PLOD3 procollagen-lysine 5-dioxygenase, Equus caballus [F7B3H1]

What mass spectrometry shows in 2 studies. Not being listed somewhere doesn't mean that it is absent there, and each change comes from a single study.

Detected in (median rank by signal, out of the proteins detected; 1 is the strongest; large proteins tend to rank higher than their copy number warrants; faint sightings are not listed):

• myofibroblasts: #200 of 3200 (1 study)
• articular cartilage: #2100 of 3000 (1 study)

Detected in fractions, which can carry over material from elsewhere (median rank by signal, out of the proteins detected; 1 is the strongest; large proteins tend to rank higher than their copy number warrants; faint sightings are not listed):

• co-culture, culture medium: #83 of 600 (1 study)
• myofibroblasts, culture medium: #110 of 610 (1 study)